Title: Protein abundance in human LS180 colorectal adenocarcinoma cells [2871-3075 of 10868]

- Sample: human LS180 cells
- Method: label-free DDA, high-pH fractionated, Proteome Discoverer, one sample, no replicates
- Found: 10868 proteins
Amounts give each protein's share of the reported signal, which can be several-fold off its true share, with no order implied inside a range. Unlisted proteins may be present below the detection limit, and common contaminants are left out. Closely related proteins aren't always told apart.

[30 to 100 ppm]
{"gene_name": "AAK1", "protein": "AP2-associated protein kinase 1"}
{"gene_name": "ACADS", "protein": "Short-chain specific acyl-CoA dehydrogenase, mitochondrial"}
{"gene_name": "ADIRF", "protein": "Adipogenesis regulatory factor"}
{"gene_name": "ADPRS", "protein": "ADP-ribosylhydrolase ARH3"}
{"gene_name": "AGRN", "protein": "Agrin"}
{"gene_name": "AHCYL1", "protein": "S-adenosylhomocysteine hydrolase-like protein 1"}
{"gene_name": "AJUBA", "protein": "LIM domain-containing protein ajuba"}
{"gene_name": "ANKRD22", "protein": "Ankyrin repeat domain-containing protein 22"}
{"gene_name": "ANKS1A", "protein": "Ankyrin repeat and SAM domain-containing protein 1A"}
{"gene_name": "AP3S1", "protein": "AP-3 complex subunit sigma-1"}
{"gene_name": "ARHGAP17", "protein": "Rho GTPase-activating protein 17"}
{"gene_name": "ARHGAP18", "protein": "Rho GTPase-activating protein 18"}
{"gene_name": "ARHGEF10L", "protein": "Rho guanine nucleotide exchange factor 10-like protein"}
{"gene_name": "ARHGEF12", "protein": "Rho guanine nucleotide exchange factor 12"}
{"gene_name": "ARIH1", "protein": "E3 ubiquitin-protein ligase ARIH1"}
{"gene_name": "ARL6IP1", "protein": "ADP-ribosylation factor-like protein 6-interacting protein 1"}
{"gene_name": "ARMC8", "protein": "Armadillo repeat-containing protein 8"}
{"gene_name": "ARPIN", "protein": "Arpin"}
{"gene_name": "ATG5", "protein": "Autophagy protein 5"}
{"gene_name": "ATRX", "protein": "Transcriptional regulator ATRX"}
{"gene_name": "BCAR1", "protein": "Breast cancer anti-estrogen resistance protein 1"}
{"gene_name": "BCKDHB", "protein": "2-oxoisovalerate dehydrogenase subunit beta, mitochondrial"}
{"gene_name": "BLTP3B", "protein": "Bridge-like lipid transfer protein family member 3B"}
{"gene_name": "BPHL", "protein": "Serine hydrolase BPHL"}
{"gene_name": "BPNT2", "protein": "Golgi-resident adenosine 3',5'-bisphosphate 3'-phosphatase"}
{"gene_name": "BRK1", "protein": "Protein BRICK1"}
{"gene_name": "CAPN5", "protein": "Calpain-5"}
{"gene_name": "CBR4", "protein": "3-oxoacyl-[acyl-carrier-protein] reductase"}
{"gene_name": "CCDC50", "protein": "Coiled-coil domain-containing protein 50"}
{"gene_name": "CD109", "protein": "CD109 antigen"}
{"gene_name": "CDC42BPG", "protein": "Serine/threonine-protein kinase MRCK gamma"}
{"gene_name": "CDK12", "protein": "Cyclin-dependent kinase 12"}
{"gene_name": "CDK9", "protein": "Cyclin-dependent kinase 9"}
{"gene_name": "CHUK", "protein": "Inhibitor of nuclear factor kappa-B kinase subunit alpha"}
{"gene_name": "CIAO2B", "protein": "Cytosolic iron-sulfur assembly component 2B"}
{"gene_name": "CLPTM1", "protein": "Putative lipid scramblase CLPTM1"}
{"gene_name": "CMIP", "protein": "C-Maf-inducing protein"}
{"gene_name": "CMTR2", "protein": "Cap-specific mRNA (nucleoside-2'-O-)-methyltransferase 2"}
{"gene_name": "CNOT2", "protein": "CCR4-NOT transcription complex subunit 2"}
{"gene_name": "COA3", "protein": "Cytochrome c oxidase assembly factor 3 homolog, mitochondrial"}
{"gene_name": "COPS8", "protein": "COP9 signalosome complex subunit 8"}
{"gene_name": "COQ5", "protein": "2-methoxy-6-polyprenyl-1,4-benzoquinol methylase, mitochondrial"}
{"gene_name": "COX20", "protein": "Cytochrome c oxidase assembly protein COX20, mitochondrial"}
{"gene_name": "CROCC", "protein": "Rootletin"}
{"gene_name": "CTSA", "protein": "Lysosomal protective protein"}
{"gene_name": "CZIB", "protein": "CXXC motif containing zinc binding protein"}
{"gene_name": "DCTPP1", "protein": "dCTP pyrophosphatase 1"}
{"gene_name": "DCUN1D5", "protein": "DCN1-like protein 5"}
{"gene_name": "DDX28", "protein": "Probable ATP-dependent RNA helicase DDX28"}
{"gene_name": "DHRS7", "protein": "Dehydrogenase/reductase SDR family member 7"}
{"gene_name": "DICER1", "protein": "Endoribonuclease Dicer"}
{"gene_name": "DNAJC21", "protein": "DnaJ homolog subfamily C member 21"}
{"gene_name": "DNMBP", "protein": "Dynamin-binding protein"}
{"gene_name": "DPP7", "protein": "Dipeptidyl peptidase 2"}
{"gene_name": "EHMT1", "protein": "Histone-lysine N-methyltransferase EHMT1"}
{"gene_name": "EHMT2", "protein": "Histone-lysine N-methyltransferase EHMT2"}
{"gene_name": "EIF4G3", "protein": "Eukaryotic translation initiation factor 4 gamma 3"}
{"gene_name": "ELMO3", "protein": "Engulfment and cell motility protein 3"}
{"gene_name": "ENO2", "protein": "Gamma-enolase"}
{"gene_name": "ERCC2", "protein": "General transcription and DNA repair factor IIH helicase subunit XPD"}
{"gene_name": "EXOSC1", "protein": "Exosome complex component CSL4"}
{"gene_name": "EXOSC5", "protein": "Exosome complex component RRP46"}
{"gene_name": "FAAH", "protein": "Fatty-acid amide hydrolase 1"}
{"gene_name": "FABP1", "protein": "Fatty acid-binding protein, liver"}
{"gene_name": "FAM114A1", "protein": "Protein NOXP20"}
{"gene_name": "FAM98C", "protein": "Protein FAM98C"}
{"gene_name": "FNTA", "protein": "Protein farnesyltransferase/geranylgeranyltransferase type-1 subunit alpha"}
{"gene_name": "FTO", "protein": "Alpha-ketoglutarate-dependent dioxygenase FTO"}
{"gene_name": "GABPA", "protein": "GA-binding protein alpha chain"}
{"gene_name": "GNG5", "protein": "Guanine nucleotide-binding protein G(I)/G(S)/G(O) subunit gamma-5"}
{"gene_name": "GOLM1", "protein": "Golgi membrane protein 1"}
{"gene_name": "GPATCH4", "protein": "G patch domain-containing protein 4"}
{"gene_name": "GRK2", "protein": "Beta-adrenergic receptor kinase 1"}
{"gene_name": "GSDMD", "protein": "Gasdermin-D"}
{"gene_name": "GSK3B", "protein": "Glycogen synthase kinase-3 beta"}
{"gene_name": "GTPBP10", "protein": "GTP-binding protein 10"}
{"gene_name": "HERC1", "protein": "Probable E3 ubiquitin-protein ligase HERC1"}
{"gene_name": "HERC4", "protein": "Probable E3 ubiquitin-protein ligase HERC4"}
{"gene_name": "HGH1", "protein": "Protein HGH1 homolog"}
{"gene_name": "HID1", "protein": "Protein HID1"}
{"gene_name": "HS1BP3", "protein": "HCLS1-binding protein 3"}
{"gene_name": "IER3IP1", "protein": "Immediate early response 3-interacting protein 1"}
{"gene_name": "IL33", "protein": "Interleukin-33"}
{"gene_name": "IMP4", "protein": "U3 small nucleolar ribonucleoprotein protein IMP4"}
{"gene_name": "INTS13", "protein": "Integrator complex subunit 13"}
{"gene_name": "IRGQ", "protein": "Immunity-related GTPase family Q protein"}
{"gene_name": "ISG20L2", "protein": "Interferon-stimulated 20 kDa exonuclease-like 2"}
{"gene_name": "ITGB5", "protein": "Integrin beta-5"}
{"gene_name": "ITSN1", "protein": "Intersectin-1"}
{"gene_name": "ITSN2", "protein": "Intersectin-2"}
{"gene_name": "IWS1", "protein": "Protein IWS1 homolog"}
{"gene_name": "KPNA3", "protein": "Importin subunit alpha-4"}
{"gene_name": "LACTB", "protein": "Serine beta-lactamase-like protein LACTB, mitochondrial"}
{"gene_name": "LANCL2", "protein": "LanC-like protein 2"}
{"gene_name": "LLPH", "protein": "Protein LLP homolog"}
{"gene_name": "LRP1", "protein": "Prolow-density lipoprotein receptor-related protein 1"}
{"gene_name": "LSM12", "protein": "Protein LSM12"}
{"gene_name": "LTN1", "protein": "E3 ubiquitin-protein ligase listerin"}
{"gene_name": "MAD2L1", "protein": "Mitotic spindle assembly checkpoint protein MAD2A"}
{"gene_name": "MAP4K4", "protein": "Mitogen-activated protein kinase kinase kinase kinase 4"}
{"gene_name": "MAPK14", "protein": "Mitogen-activated protein kinase 14"}
{"gene_name": "MBD2", "protein": "Methyl-CpG-binding domain protein 2"}
{"gene_name": "MED14", "protein": "Mediator of RNA polymerase II transcription subunit 14"}
{"gene_name": "MGME1", "protein": "Mitochondrial genome maintenance exonuclease 1"}
{"gene_name": "MLKL", "protein": "Mixed lineage kinase domain-like protein"}
{"gene_name": "MORC2", "protein": "ATPase MORC2"}
{"gene_name": "MRE11", "protein": "Double-strand break repair protein MRE11"}
{"gene_name": "MRPS15", "protein": "Small ribosomal subunit protein uS15m"}
{"gene_name": "MRPS24", "protein": "Small ribosomal subunit protein uS3m"}
{"gene_name": "MRPS26", "protein": "Small ribosomal subunit protein mS26"}
{"gene_name": "MRPS28", "protein": "Small ribosomal subunit protein bS1m"}
{"gene_name": "MRPS6", "protein": "Small ribosomal subunit protein bS6m"}
{"gene_name": "MTMR6", "protein": "Phosphatidylinositol-3,5-bisphosphate 3-phosphatase MTMR6"}
{"gene_name": "MVK", "protein": "Mevalonate kinase"}
{"gene_name": "NAA30", "protein": "N-alpha-acetyltransferase 30"}
{"gene_name": "NAA35", "protein": "N-alpha-acetyltransferase 35, NatC auxiliary subunit"}
{"gene_name": "NEDD4", "protein": "E3 ubiquitin-protein ligase NEDD4"}
{"gene_name": "NENF", "protein": "Neudesin"}
{"gene_name": "NMI", "protein": "N-myc-interactor"}
{"gene_name": "NOSIP", "protein": "Nitric oxide synthase-interacting protein"}
{"gene_name": "NPM3", "protein": "Nucleoplasmin-3"}
{"gene_name": "NRDC", "protein": "Nardilysin"}
{"gene_name": "NUDT9", "protein": "ADP-ribose pyrophosphatase, mitochondrial"}
{"gene_name": "NUMBL", "protein": "Numb-like protein"}
{"gene_name": "OSBP2", "protein": "Oxysterol-binding protein 2"}
{"gene_name": "OSBPL10", "protein": "Oxysterol-binding protein-related protein 10"}
{"gene_name": "OSBPL9", "protein": "Oxysterol-binding protein-related protein 9"}
{"gene_name": "OSTF1", "protein": "Osteoclast-stimulating factor 1"}
{"gene_name": "PARD3", "protein": "Partitioning defective 3 homolog"}
{"gene_name": "PARP14", "protein": "Protein mono-ADP-ribosyltransferase PARP14"}
{"gene_name": "PAXX", "protein": "Protein PAXX"}
{"gene_name": "PDLIM7", "protein": "PDZ and LIM domain protein 7"}
{"gene_name": "PFDN1", "protein": "Prefoldin subunit 1"}
{"gene_name": "PIP4K2C", "protein": "Phosphatidylinositol 5-phosphate 4-kinase type-2 gamma"}
{"gene_name": "PLD3", "protein": "5'-3' exonuclease PLD3"}
{"gene_name": "PLEKHA5", "protein": "Pleckstrin homology domain-containing family A member 5"}
{"gene_name": "PLPP2", "protein": "Phospholipid phosphatase 2"}
{"gene_name": "POLE", "protein": "DNA polymerase epsilon catalytic subunit A"}
{"gene_name": "PPIE", "protein": "Peptidyl-prolyl cis-trans isomerase E"}
{"gene_name": "PPM1B", "protein": "Protein phosphatase 1B"}
{"gene_name": "PPP1R14B", "protein": "Protein phosphatase 1 regulatory subunit 14B"}
{"gene_name": "PPP1R9B", "protein": "Neurabin-2"}
{"gene_name": "PPP2R2A", "protein": "Serine/threonine-protein phosphatase 2A 55 kDa regulatory subunit B alpha isoform"}
{"gene_name": "PRIM2", "protein": "DNA primase large subunit"}
{"gene_name": "PRKAG1", "protein": "5'-AMP-activated protein kinase subunit gamma-1"}
{"gene_name": "PRKAR1A", "protein": "cAMP-dependent protein kinase type I-alpha regulatory subunit"}
{"gene_name": "PRKCI", "protein": "Protein kinase C iota type"}
{"gene_name": "PRPF39", "protein": "Pre-mRNA-processing factor 39"}
{"gene_name": "PRXL2A", "protein": "Peroxiredoxin-like 2A"}
{"gene_name": "PTGR2", "protein": "Prostaglandin reductase 2"}
{"gene_name": "PUM2", "protein": "Pumilio homolog 2"}
{"gene_name": "QRICH1", "protein": "Transcriptional regulator QRICH1"}
{"gene_name": "RALA", "protein": "Ras-related protein Ral-A"}
{"gene_name": "RBCK1", "protein": "RanBP-type and C3HC4-type zinc finger-containing protein 1"}
{"gene_name": "RBM4", "protein": "RNA-binding protein 4"}
{"gene_name": "RCN2", "protein": "Reticulocalbin-2"}
{"gene_name": "RHOC", "protein": "Rho-related GTP-binding protein RhoC"}
{"gene_name": "RHOT2", "protein": "Mitochondrial Rho GTPase 2"}
{"gene_name": "S100A4", "protein": "Protein S100-A4"}
{"gene_name": "SAR1B", "protein": "Small COPII coat GTPase SAR1B"}
{"gene_name": "SCAMP2", "protein": "Secretory carrier-associated membrane protein 2"}
{"gene_name": "SEPTIN8", "protein": "Septin-8"}
{"gene_name": "SFXN3", "protein": "Sideroflexin-3"}
{"gene_name": "SIAE", "protein": "Sialate O-acetylesterase"}
{"gene_name": "SIRT5", "protein": "NAD-dependent protein deacylase sirtuin-5, mitochondrial"}
{"gene_name": "SLC35B2", "protein": "Adenosine 3'-phospho 5'-phosphosulfate transporter 1"}
{"gene_name": "SNRPC", "protein": "U1 small nuclear ribonucleoprotein C"}
{"gene_name": "SNRPE", "protein": "Small nuclear ribonucleoprotein E"}
{"gene_name": "SNX12", "protein": "Sorting nexin-12"}
{"gene_name": "SNX4", "protein": "Sorting nexin-4"}
{"gene_name": "SPINT2", "protein": "Kunitz-type protease inhibitor 2"}
{"gene_name": "SPOUT1", "protein": "28S rRNA (uridine-N(3))-methyltransferase"}
{"gene_name": "SSU72", "protein": "RNA polymerase II subunit A C-terminal domain phosphatase SSU72"}
{"gene_name": "STAMBP", "protein": "STAM-binding protein"}
{"gene_name": "SYNRG", "protein": "Synergin gamma"}
{"gene_name": "TANC1", "protein": "Protein TANC1"}
{"gene_name": "TBC1D2", "protein": "TBC1 domain family member 2A"}
{"gene_name": "TBCE", "protein": "Tubulin-specific chaperone E"}
{"gene_name": "TCIRG1", "protein": "V-type proton ATPase 116 kDa subunit a 3"}
{"gene_name": "TELO2", "protein": "Telomere length regulation protein TEL2 homolog"}
{"gene_name": "TEX264", "protein": "Testis-expressed protein 264"}
{"gene_name": "TGFBR2", "protein": "TGF-beta receptor type-2"}
{"gene_name": "THADA", "protein": "tRNA (32-2'-O)-methyltransferase regulator THADA"}
{"gene_name": "THOC7", "protein": "THO complex subunit 7"}
{"gene_name": "TJP3", "protein": "Tight junction protein ZO-3"}
{"gene_name": "TM9SF4", "protein": "Transmembrane 9 superfamily member 4"}
{"gene_name": "TNS3", "protein": "Tensin-3"}
{"gene_name": "TOM1", "protein": "Target of Myb1 membrane trafficking protein"}
{"gene_name": "TOM1L1", "protein": "TOM1-like protein 1"}
{"gene_name": "TRABD", "protein": "TraB domain-containing protein"}
{"gene_name": "TRIP4", "protein": "Activating signal cointegrator 1"}
{"gene_name": "TRIP6", "protein": "Thyroid receptor-interacting protein 6"}
{"gene_name": "TRMT5", "protein": "tRNA (guanine(37)-N(1))-methyltransferase"}
{"gene_name": "UBL4A", "protein": "Ubiquitin-like protein 4A"}
{"gene_name": "UBXN6", "protein": "UBX domain-containing protein 6"}
{"gene_name": "UQCRH", "protein": "Cytochrome b-c1 complex subunit 6, mitochondrial"}
{"gene_name": "USP36", "protein": "Ubiquitin carboxyl-terminal hydrolase 36"}
{"gene_name": "UTP11", "protein": "Probable U3 small nucleolar RNA-associated protein 11"}
{"gene_name": "VPS13A", "protein": "Intermembrane lipid transfer protein VPS13A"}
{"gene_name": "VPS52", "protein": "Vacuolar protein sorting-associated protein 52 homolog"}
{"gene_name": "WASF2", "protein": "Actin-binding protein WASF2"}
{"gene_name": "WASL", "protein": "Actin nucleation-promoting factor WASL"}
{"gene_name": "ZC3H18", "protein": "Zinc finger CCCH domain-containing protein 18"}
{"gene_name": "ZMYND8", "protein": "MYND-type zinc finger-containing chromatin reader ZMYND8"}
{"gene_name": "ZNF629", "protein": "Zinc finger protein 629"}